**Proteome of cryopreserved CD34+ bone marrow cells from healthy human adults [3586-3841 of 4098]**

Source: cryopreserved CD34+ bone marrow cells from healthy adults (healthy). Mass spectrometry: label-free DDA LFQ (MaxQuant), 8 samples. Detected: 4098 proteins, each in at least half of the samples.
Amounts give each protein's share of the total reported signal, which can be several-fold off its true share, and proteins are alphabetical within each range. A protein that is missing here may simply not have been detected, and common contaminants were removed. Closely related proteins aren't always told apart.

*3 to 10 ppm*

| gene | accession | description |
| --- | --- | --- |
| ABCC1 | P33527 | Multidrug resistance-associated protein 1 |
| ABCC4 | O15439 | ATP-binding cassette sub-family C member 4 |
| ACACA | Q13085 | Acetyl-CoA carboxylase 1 |
| ACOT8 | O14734 | Acyl-coenzyme A thioesterase 8 |
| ACYP1 | P07311 | Acylphosphatase-1 |
| AGPAT3 | Q9NRZ7 | 1-acyl-sn-glycerol-3-phosphate acyltransferase gamma |
| AIF1 | P55008 | Allograft inflammatory factor 1 |
| ALCAM | Q13740 | CD166 antigen |
| ALG6 | Q9Y672 | Dolichyl pyrophosphate Man9GlcNAc2 alpha-1,3-glucosyltransferase |
| ALG9 | Q9H6U8 | Alpha-1,2-mannosyltransferase ALG9 |
| ALOX12 | P18054 | Polyunsaturated fatty acid lipoxygenase ALOX12 |
| ANAPC1 | Q9H1A4 | Anaphase-promoting complex subunit 1 |
| ANAPC4 | Q9UJX5 | Anaphase-promoting complex subunit 4 |
| ANKRD28 | O15084 | Serine/threonine-protein phosphatase 6 regulatory ankyrin repeat subunit A |
| AP1S1 | P61966 | AP-1 complex subunit sigma-1A |
| APOA2 | P02652 | Apolipoprotein A-II |
| ARFGAP1 | Q8N6T3 | ADP-ribosylation factor GTPase-activating protein 1 |
| ARHGAP30 | Q7Z6I6 | Rho GTPase-activating protein 30 |
| ARMCX3 | Q9UH62 | Armadillo repeat-containing X-linked protein 3 |
| ARMT1 | Q9H993 | Damage-control phosphatase ARMT1 |
| ARPC1A | Q92747 | Actin-related protein 2/3 complex subunit 1A |
| ARSA | P15289 | Arylsulfatase A |
| ATAD2 | Q6PL18 | ATPase family AAA domain-containing protein 2 |
| ATF7IP | Q6VMQ6 | Activating transcription factor 7-interacting protein 1 |
| ATG5 | Q9H1Y0 | Autophagy protein 5 |
| ATG7 | O95352 | Ubiquitin-like modifier-activating enzyme ATG7 |
| ATP2C1 | P98194 | Calcium-transporting ATPase type 2C member 1 |
| ATP6AP1 | Q15904 | V-type proton ATPase subunit S1 |
| ATXN3 | P54252 | Ataxin-3 |
| BCL7A/BCL7B | Q4VC05 | B-cell CLL/lymphoma 7 protein family member A |
| BLOC1S1 | P78537 | Biogenesis of lysosome-related organelles complex 1 subunit 1 |
| BLOC1S3 | Q6QNY0 | Biogenesis of lysosome-related organelles complex 1 subunit 3 |
| BORCS6 | Q96GS4 | BLOC-1-related complex subunit 6 |
| BPTF | Q12830 | Nucleosome-remodeling factor subunit BPTF |
| C1orf174 | Q8IYL3 | UPF0688 protein C1orf174 |
| C2CD5 | Q86YS7 | C2 domain-containing protein 5 |
| C2orf49 | Q9BVC5 | Ashwin |
| CACTIN | Q8WUQ7 | Splicing factor Cactin |
| CAMP | P49913 | Cathelicidin antimicrobial peptide |
| CBL | P22681 | E3 ubiquitin-protein ligase CBL |
| CD55 | P08174 | Complement decay-accelerating factor |
| CDK12 | Q9NYV4 | Cyclin-dependent kinase 12 |
| CDK13 | Q14004 | Cyclin-dependent kinase 13 |
| CDKAL1 | Q5VV42 | Threonylcarbamoyladenosine tRNA methylthiotransferase |
| CENPC | Q03188 | Centromere protein C |
| CEP170 | Q5SW79 | Centrosomal protein of 170 kDa |
| CEPT1 | Q9Y6K0 | Choline/ethanolaminephosphotransferase 1 |
| CHEK2 | O96017 | Serine/threonine-protein kinase Chk2 |
| CHMP6 | Q96FZ7 | Charged multivesicular body protein 6 |
| CHP1 | Q99653 | Calcineurin B homologous protein 1 |
| CIB1 | Q99828 | Calcium and integrin-binding protein 1 |
| CLASP1 | Q7Z460 | CLIP-associating protein 1 |
| CLIP1 | P30622 | CAP-Gly domain-containing linker protein 1 |
| CLP1 | Q92989 | Polyribonucleotide 5'-hydroxyl-kinase Clp1 |
| CLPTM1 | O96005 | Putative lipid scramblase CLPTM1 |
| CLUH | O75153 | Clustered mitochondria protein homolog |
| CMC1 | Q7Z7K0 | COX assembly mitochondrial protein homolog |
| CNOT7 | Q9UIV1 | CCR4-NOT transcription complex subunit 7 |
| COA6 | Q5JTJ3 | Cytochrome c oxidase assembly factor 6 homolog |
| COG3 | Q96JB2 | Conserved oligomeric Golgi complex subunit 3 |
| COMMD7 | Q86VX2 | COMM domain-containing protein 7 |
| COQ7 | Q99807 | NADPH-dependent 3-demethoxyubiquinone 3-hydroxylase, mitochondrial |
| COX11 | Q9Y6N1 | Cytochrome c oxidase assembly protein COX11, mitochondrial |
| CST3 | P01034 | Cystatin-C |
| CTTN | Q14247 | Src substrate cortactin |
| DCAF8 | Q5TAQ9 | DDB1- and CUL4-associated factor 8 |
| DCTN6 | O00399 | Dynactin subunit 6 |
| DDX60 | Q8IY21 | Probable ATP-dependent RNA helicase DDX60 |
| DEPTOR | Q8TB45 | DEP domain-containing mTOR-interacting protein |
| DNAJB6 | O75190 | DnaJ homolog subfamily B member 6 |
| DNASE2 | O00115 | Deoxyribonuclease-2-alpha |
| DNMT3A | Q9Y6K1 | DNA (cytosine-5)-methyltransferase 3A |
| DPAGT1 | Q9H3H5 | UDP-N-acetylglucosamine--dolichyl-phosphate N-acetylglucosaminephosphotransferase |
| DYRK1A/DYRK1B | Q13627 | Dual specificity tyrosine-phosphorylation-regulated kinase 1A |
| EDC3 | Q96F86 | Enhancer of mRNA-decapping protein 3 |
| EIF2B2 | P49770 | Translation initiation factor eIF2B subunit beta |
| ENPP4 | Q9Y6X5 | Bis(5'-adenosyl)-triphosphatase ENPP4 |
| EPB41L3 | Q9Y2J2 | Band 4.1-like protein 3 |
| ERI1 | Q8IV48 | 3'-5' exoribonuclease 1 |
| ERLEC1 | Q96DZ1 | Endoplasmic reticulum lectin 1 |
| ESAM | Q96AP7 | Endothelial cell-selective adhesion molecule |
| FAM107B | Q9H098 | Protein FAM107B |
| FAT1 | Q14517 | Protocadherin Fat 1 |
| FHIT | P49789 | Bis(5'-adenosyl)-triphosphatase |
| FLYWCH2 | Q96CP2 | FLYWCH family member 2 |
| FMR1 | Q06787 | Fragile X messenger ribonucleoprotein 1 |
| FOXRED1 | Q96CU9 | FAD-dependent oxidoreductase domain-containing protein 1 |
| FYTTD1 | Q96QD9 | UAP56-interacting factor |
| GABPB1 | Q06547 | GA-binding protein subunit beta-1 |
| GATA2 | P23769 | Endothelial transcription factor GATA-2 |
| GBP2 | P32456 | Guanylate-binding protein 2 |
| GCLM | P48507 | Glutamate--cysteine ligase regulatory subunit |
| GINS4 | Q9BRT9 | DNA replication complex GINS protein SLD5 |
| GLUL | P15104 | Glutamine synthetase |
| GMEB1 | Q9Y692 | Glucocorticoid modulatory element-binding protein 1 |
| GMIP | Q9P107 | GEM-interacting protein |
| GMPR | P36959 | GMP reductase 1 |
| GNAI1 | P63096 | Guanine nucleotide-binding protein G(i) subunit alpha-1 |
| GOLIM4 | O00461 | Golgi integral membrane protein 4 |
| GOSR1 | O95249 | Golgi SNAP receptor complex member 1 |
| GSK3B | P49841 | Glycogen synthase kinase-3 beta |
| GTF2A2 | P52657 | Transcription initiation factor IIA subunit 2 |
| GTF2E1 | P29083 | General transcription factor IIE subunit 1 |
| GTF2H4 | Q92759 | General transcription factor IIH subunit 4 |
| GUCY1B1 | Q02153 | Guanylate cyclase soluble subunit beta-1 |
| HARS2 | P49590 | Histidine--tRNA ligase, mitochondrial |
| HEXIM1 | O94992 | Protein HEXIM1 |
| HLA-DMB | P28068 | HLA class II histocompatibility antigen, DM beta chain |
| HLA-DQB1 | P01920 | HLA class II histocompatibility antigen, DQ beta 1 chain |
| HRG | P04196 | Histidine-rich glycoprotein |
| HS2ST1 | Q7LGA3 | Heparan sulfate 2-O-sulfotransferase 1 |
| HSDL1 | Q3SXM5 | Inactive hydroxysteroid dehydrogenase-like protein 1 |
| IFI30 | P13284 | Gamma-interferon-inducible lysosomal thiol reductase |
| IGHV3-13/IGHV3-48/IGHV3-53/… | P01766 | Immunoglobulin heavy variable 3-13 |
| INPP5B | P32019 | Type II inositol 1,4,5-trisphosphate 5-phosphatase |
| INPP5K | Q9BT40 | Inositol polyphosphate 5-phosphatase K |
| INTS12 | Q96CB8 | Integrator complex subunit 12 |
| INTS4 | Q96HW7 | Integrator complex subunit 4 |
| INTS6 | Q9UL03 | Integrator complex subunit 6 |
| IPO11 | Q9UI26 | Importin-11 |
| ISCU | Q9H1K1 | Iron-sulfur cluster assembly enzyme ISCU |
| ITGAX | P20702 | Integrin alpha-X |
| KCTD12 | Q96CX2 | BTB/POZ domain-containing protein KCTD12 |
| KDM2A | Q9Y2K7 | Lysine-specific demethylase 2A |
| KIAA1143 | Q96AT1 | Uncharacterized protein KIAA1143 |
| LGALS8 | O00214 | Galectin-8 |
| LGALSL | Q3ZCW2 | Galectin-related protein |
| LLPH | Q9BRT6 | Protein LLP homolog |
| LMO2 | P25791 | Rhombotin-2 |
| LPXN | O60711 | Leupaxin |
| LRCH3 | Q96II8 | DISP complex protein LRCH3 |
| LRRFIP2 | Q9Y608 | Leucine-rich repeat flightless-interacting protein 2 |
| LSG1 | Q9H089 | Large subunit GTPase 1 homolog |
| MAFG | O15525 | Transcription factor MafG |
| MAP1A | P78559 | Microtubule-associated protein 1A |
| MBP | P02686 | Myelin basic protein |
| MCEE | Q96PE7 | Methylmalonyl-CoA epimerase, mitochondrial |
| MCRIP1 | C9JLW8 | Mapk-regulated corepressor-interacting protein 1 |
| MED15 | Q96RN5 | Mediator of RNA polymerase II transcription subunit 15 |
| MED20 | Q9H944 | Mediator of RNA polymerase II transcription subunit 20 |
| MFSD1 | Q9H3U5 | Lysosomal dipeptide transporter MFSD1 |
| MIA2 | Q96PC5 | Melanoma inhibitory activity protein 2 |
| MMAB | Q96EY8 | Corrinoid adenosyltransferase MMAB |
| MMTAG2 | Q9BU76 | Multiple myeloma tumor-associated protein 2 |
| MROH1 | Q8NDA8 | Maestro heat-like repeat-containing protein family member 1 |
| MRPL20 | Q9BYC9 | Large ribosomal subunit protein bL20m |
| MRPL27 | Q9P0M9 | Large ribosomal subunit protein bL27m |
| MRPL43 | Q8N983 | Large ribosomal subunit protein mL43 |
| MRPL53 | Q96EL3 | Large ribosomal subunit protein mL53 |
| MRPS15 | P82914 | Small ribosomal subunit protein uS15m |
| MSRB3 | Q8IXL7 | Methionine-R-sulfoxide reductase B3 |
| MTF2 | Q9Y483 | Metal-response element-binding transcription factor 2 |
| MTIF3 | Q9H2K0 | Translation initiation factor IF-3, mitochondrial |
| NCEH1 | Q6PIU2 | Neutral cholesterol ester hydrolase 1 |
| NDUFA1 | O15239 | NADH dehydrogenase [ubiquinone] 1 alpha subcomplex subunit 1 |
| NHLRC2 | Q8NBF2 | NHL repeat-containing protein 2 |
| NIBAN2 | Q96TA1 | Protein Niban 2 |
| NMNAT3 | Q96T66 | Nicotinamide/nicotinic acid mononucleotide adenylyltransferase 3 |
| NPTN | Q9Y639 | Neuroplastin |
| NSD1 | Q96L73 | Histone-lysine N-methyltransferase, H3 lysine-36 specific |
| NTHL1 | P78549 | Endonuclease III-like protein 1 |
| NUDT2 | P50583 | Bis(5'-nucleosyl)-tetraphosphatase [asymmetrical] |
| OMA1 | Q96E52 | Metalloendopeptidase OMA1, mitochondrial |
| PACC1 | Q9H813 | Proton-activated chloride channel |
| PARP16 | Q8N5Y8 | Protein mono-ADP-ribosyltransferase PARP16 |
| PCYT2 | Q99447 | Ethanolamine-phosphate cytidylyltransferase |
| PFDN4 | Q9NQP4 | Prefoldin subunit 4 |
| PGM3 | O95394 | Phosphoacetylglucosamine mutase |
| PHAX | Q9H814 | Phosphorylated adapter RNA export protein |
| PKLR | P30613 | Pyruvate kinase PKLR |
| PLA2G4A | P47712 | Cytosolic phospholipase A2 |
| POLA1 | P09884 | DNA polymerase alpha catalytic subunit |
| POLB | P06746 | DNA polymerase beta |
| POLR1D | Q9Y2S0 | DNA-directed RNA polymerases I and III subunit RPAC2 |
| POU2F1 | P14859 | POU domain, class 2, transcription factor 1 |
| PPP3R1 | P63098 | Calcineurin subunit B type 1 |
| PRG3 | Q9Y2Y8 | Proteoglycan 3 |
| PSAT1 | Q9Y617 | Phosphoserine aminotransferase |
| PTGR3 | Q8N4Q0 | Prostaglandin reductase 3 |
| PTPMT1 | Q8WUK0 | Phosphatidylglycerophosphatase and protein-tyrosine phosphatase 1 |
| PTTG1IP | P53801 | Pituitary tumor-transforming gene 1 protein-interacting protein |
| RAB6B | Q9NRW1 | Ras-related protein Rab-6B |
| RABIF | P47224 | Guanine nucleotide exchange factor MSS4 |
| RBBP6 | Q7Z6E9 | E3 ubiquitin-protein ligase RBBP6 |
| RBMXL1 | Q96E39 | RNA binding motif protein, X-linked-like-1 |
| RHOC | P08134 | Rho-related GTP-binding protein RhoC |
| RIGI | O95786 | Antiviral innate immune response receptor RIG-I |
| RINT1 | Q6NUQ1 | RAD50-interacting protein 1 |
| RIPK1 | Q13546 | Receptor-interacting serine/threonine-protein kinase 1 |
| RPS6KB1 | P23443 | Ribosomal protein S6 kinase beta-1 |
| RREB1 | Q92766 | Ras-responsive element-binding protein 1 |
| RTN1 | Q16799 | Reticulon-1 |
| RTN4IP1 | Q8WWV3 | NAD(P)H oxidoreductase RTN4IP1, mitochondrial |
| RXRA | P19793 | Retinoic acid receptor RXR-alpha |
| SAP130 | Q9H0E3 | Histone deacetylase complex subunit SAP130 |
| SCML2 | Q9UQR0 | Sex comb on midleg-like protein 2 |
| SCYL2 | Q6P3W7 | SCY1-like protein 2 |
| SDCBP | O00560 | Syntenin-1 |
| SDR39U1 | Q9NRG7 | Epimerase family protein SDR39U1 |
| SEPTIN5 | Q99719 | Septin-5 |
| SERPINC1 | P01008 | Antithrombin-III |
| SFT2D2 | O95562 | Vesicle transport protein SFT2B |
| SHOC2 | Q9UQ13 | Leucine-rich repeat protein SHOC-2 |
| SIRT3 | Q9NTG7 | NAD-dependent protein deacetylase sirtuin-3, mitochondrial |
| SLC27A3 | Q5K4L6 | Long-chain fatty acid transport protein 3 |
| SLC30A5 | Q8TAD4 | Proton-coupled zinc antiporter SLC30A5 |
| SLC30A7 | Q8NEW0 | Zinc transporter 7 |
| SMARCAL1 | Q9NZC9 | SWI/SNF-related matrix-associated actin-dependent regulator of chromatin subfamily A-like protein 1 |
| SNRNP27 | Q8WVK2 | U4/U6.U5 small nuclear ribonucleoprotein 27 kDa protein |
| SPG7 | Q9UQ90 | Mitochondrial inner membrane m-AAA protease component paraplegin |
| SRCAP | Q6ZRS2 | Helicase SRCAP |
| STAMBP | O95630 | STAM-binding protein |
| STX10 | O60499 | Syntaxin-10 |
| TAF4 | O00268 | Transcription initiation factor TFIID subunit 4 |
| TAF5 | Q15542 | Transcription initiation factor TFIID subunit 5 |
| TAF6 | P49848 | Transcription initiation factor TFIID subunit 6 |
| TAMM41 | Q96BW9 | Phosphatidate cytidylyltransferase, mitochondrial |
| TARS3 | A2RTX5 | Threonine--tRNA ligase 2, cytoplasmic |
| TATDN1 | Q6P1N9 | Deoxyribonuclease TATDN1 |
| TBC1D13 | Q9NVG8 | TBC1 domain family member 13 |
| TBC1D9B | Q66K14 | TBC1 domain family member 9B |
| TBP/TBPL2 | P20226 | TATA-box-binding protein |
| TCF3 | P15923 | Transcription factor E2-alpha |
| TIMM10B | Q9Y5J6 | Mitochondrial import inner membrane translocase subunit Tim10 B |
| TIMM8B | Q9Y5J9 | Mitochondrial import inner membrane translocase subunit Tim8 B |
| TK2 | O00142 | Thymidine kinase 2, mitochondrial |
| TMEM201 | Q5SNT2 | Transmembrane protein 201 |
| TMEM63A | O94886 | Mechanosensitive cation channel TMEM63A |
| TMEM65 | Q6PI78 | Transmembrane protein 65 |
| TMPPE | Q6ZT21 | Transmembrane protein with metallophosphoesterase domain |
| TMUB1 | Q9BVT8 | Transmembrane and ubiquitin-like domain-containing protein 1 |
| TNIK | Q9UKE5 | TRAF2 and NCK-interacting protein kinase |
| TRAPPC1 | Q9Y5R8 | Trafficking protein particle complex subunit 1 |
| TRAPPC4 | Q9Y296 | Trafficking protein particle complex subunit 4 |
| TRAPPC6B | Q86SZ2 | Trafficking protein particle complex subunit 6B |
| TRIM21 | P19474 | E3 ubiquitin-protein ligase TRIM21 |
| UAP1L1 | Q3KQV9 | UDP-N-acetylhexosamine pyrophosphorylase-like protein 1 |
| UBASH3B | Q8TF42 | Ubiquitin-associated and SH3 domain-containing protein B |
| UBE2E1 | P51965 | Ubiquitin-conjugating enzyme E2 E1 |
| UCK2 | Q9BZX2 | Uridine-cytidine kinase 2 |
| UIMC1 | Q96RL1 | BRCA1-A complex subunit RAP80 |
| UQCC1 | Q9NVA1 | Ubiquinol-cytochrome c reductase complex assembly factor 1 |
| USE1 | Q9NZ43 | Vesicle transport protein USE1 |
| VMA21 | Q3ZAQ7 | Vacuolar ATPase assembly integral membrane protein VMA21 |
| VPS72 | Q15906 | Vacuolar protein sorting-associated protein 72 homolog |
| WAC | Q9BTA9 | WW domain-containing adapter protein with coiled-coil |
| WDR48 | Q8TAF3 | WD repeat-containing protein 48 |
| WNK1 | Q9H4A3 | Serine/threonine-protein kinase WNK1 |
| XPO4 | Q9C0E2 | Exportin-4 |
| YEATS4 | O95619 | YEATS domain-containing protein 4 |
| YJU2 | Q9BW85 | Splicing factor YJU2 |
| ZC3H7B | Q9UGR2 | Zinc finger CCCH domain-containing protein 7B |
| ZGPAT | Q8N5A5 | Zinc finger CCCH-type with G patch domain-containing protein |
| ZMYM4 | Q5VZL5 | Zinc finger MYM-type protein 4 |
| ZNF346 | Q9UL40 | Zinc finger protein 346 |
| ZNF706 | Q9Y5V0 | Zinc finger protein 706 |